## Mus musculus N4bp2, NEDD4-binding protein 2-like 2 [F8VQG7]

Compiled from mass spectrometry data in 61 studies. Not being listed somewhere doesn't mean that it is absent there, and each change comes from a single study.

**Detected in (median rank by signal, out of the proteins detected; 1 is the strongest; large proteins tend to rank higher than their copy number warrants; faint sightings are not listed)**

- lymph node T cells; #1800 of 7000 (1 study)
- B cells; #1800 of 6800 (2 studies, 800 to 2800)
- IMG microglial cells; #2000 of 8300 (1 study)
- blood progenitor cells; #2200 of 8300 (1 study)
- retinal progenitor cells; #1800 of 4700 (1 study)
- skin fibroblasts; #2300 of 5400 (1 study)
- T cells; #2500 of 6100 (1 study)
- anterior presomitic mesoderm; #2800 of 7500 (1 study)
- posterior presomitic mesoderm; #2900 of 7400 (1 study)
- head; #2600 of 5800 (1 study)
- pluripotent stem cells; #2900 of 7000 (1 study)
- spleen B cells; #2600 of 5900 (2 studies)
- Th2 cells; #3000 of 7200 (2 studies, 2200 to 3700)
- somites; #3000 of 7500 (1 study)
- Ba/F3 cells; #2600 of 5300 (2 studies, 1600 to 3500)
- embryonic stem cells; #2500 of 5000 (10 studies, middle half 2400 to 2900)
- testis; #3900 of 8900 (2 studies, 3200 to 4500)
- neocortex; #3000 of 5100 (1 study)
- CGR8 cells; #3300 of 6000 (1 study)
- activated B cells; #3700 of 7800 (2 studies, 3200 to 4200)
- pancreatic epithelial cells; #3200 of 5400 (1 study)
- embryo; #3400 of 5700 (1 study)
- CD8+ T cells; #3700 of 6800 (5 studies, 2400 to 4200)
- CD4+ T cells; #3900 of 7100 (5 studies, 3700 to 5200)
- thymus; #4200 of 8000 (1 study)
- femur; #3700 of 6200 (1 study)
- spleen; #4200 of 7300 (2 studies, 3400 to 5000)
- bone marrow inflammatory monocytes; #4100 of 6700 (1 study)
- embryonic cerebral cortex; #3700 of 5300 (1 study)
- gastruloids; #3700 of 5500 (1 study)
- cytotoxic T cells; #4400 of 6700 (2 studies, 4200 to 4600)
- kidney; #5100 of 8700 (2 studies, 3500 to 6700)
- mast cells; #4500 of 6600 (1 study)
- liver; #5300 of 7900 (5 studies, 3000 to 5700)
- brain; #7400 of 11000 (1 study)

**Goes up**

- rapamycin vs no rapamycin, both with anti-IgM + anti-CD40 + IL-4 [primary B cells from mouse lymph nodes, activated in culture]: 1.5-fold (n=3)
- MYCi361 vs untreated, both activated [primary B cells from mouse lymph nodes]: 1.7-fold (n=3)
- TLR9 ligand added vs none, in wild-type B cells stimulated with anti-IgM and anti-CD40 [splenic CD23+ B cells from mice, purified and stimulated in vitro]: 1.3-fold (n=4)
- TLR9 ligand added vs none, in Rock1 knockout B cells stimulated with anti-IgM and anti-CD40 [splenic CD23+ B cells from mice, purified and stimulated in vitro]: 1.4-fold (n=4)
- 4 weeks vs 1 week of age [brain of C57BL/6J mice]: 1.6-fold (n=9)
- PD0325901 only (CHIR99021 withdrawn) for 3 days vs 2iL [mouse E14Tg2a embryonic stem cells]: 1.9-fold (n=3)
- Ube2h conditional knockout (Vav1-Cre) vs wild type [sorted blood reticulocytes of mice]: 1.5-fold (n=3)
- Maea conditional knockout (Vav1-Cre) vs wild type [sorted blood reticulocytes of mice]: 1.5-fold (n=2)

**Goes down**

- activated vs naive [primary B cells from mouse lymph nodes]: 2.9-fold (n=3)
- anti-IgM (40 h) vs naive [B cells purified from lymph nodes of adult C57BL/6 mice]: 1.5-fold (n=3)
- CD3/CD28 activation for 24 h vs non-stimulated, empty vector [primary CD4+ T cells from mice transduced with an empty vector]: 1.8-fold (n=4)
- CD3/CD28 activation for 48 h vs non-stimulated, empty vector [primary CD4+ T cells from mice transduced with an empty vector]: 2.4-fold (n=4)
- CYLD-deficient vs wild-type, day 3 of reprogramming [mouse embryonic fibroblasts and early iPSC colonies during reprogramming with Yamanaka factors]: 2.4-fold (n=3)
- CYLD-deficient vs wild-type, day 4 of reprogramming [mouse embryonic fibroblasts and early iPSC colonies during reprogramming with Yamanaka factors]: 3.3-fold (n=3)
- 48 h of epiblast-like cell induction vs untreated [mouse embryonic stem cells (E14TG2a) differentiated towards epiblast-like cells]: 1.6-fold (n=4)
- 72 h of epiblast-like cell induction vs untreated [mouse embryonic stem cells (E14TG2a) differentiated towards epiblast-like cells]: 1.8-fold (n=4)
- 48 h vs 0 h [mouse embryonic stem cell-derived gastruloids]: 1.5-fold (n=3)
- Lrrc58 siRNA A vs scramble siRNA [primary hepatocytes isolated from mouse liver, cultured]: 1.4-fold (n=5)

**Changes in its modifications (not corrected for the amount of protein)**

- S1050 phosphorylation (A0A0J9YUP5): etoposide (0.5 µM, 4 h) vs untreated [mouse embryonic stem cells grown in SILAC medium]: 3.8-fold lower (n=2)
- S1051 phosphorylation (E9Q9B2): JAK2 V617F vs wild-type JAK2, both untreated [mouse Ba/F3 pro-B cells expressing JAK2]: quantified only in WT untreated (n=4)
- S1051 phosphorylation (F8VQG7): 72 h of epiblast-like cell induction vs untreated [mouse embryonic stem cells (E14TG2a) differentiated towards epiblast-like cells]: quantified only in 0 min (n=4)
- S1051 phosphorylation (F8VQG7): 4OHT induction of cRAF-ErT2 (2 h) vs non-induced, both with DMSO [Erk1-knockout, Erk2-null mouse embryonic stem cells expressing analogue-sensitive Erk2 Q103A and inducible cRAF-ErT2]: 2.7-fold higher (n=3)
- S1051 phosphorylation (F8VQG7): 1-NM-PP1 vs DMSO pretreatment, both with 4OHT induction [Erk1-knockout, Erk2-null mouse embryonic stem cells expressing analogue-sensitive Erk2 Q103A and inducible cRAF-ErT2]: 2.3-fold lower (n=3)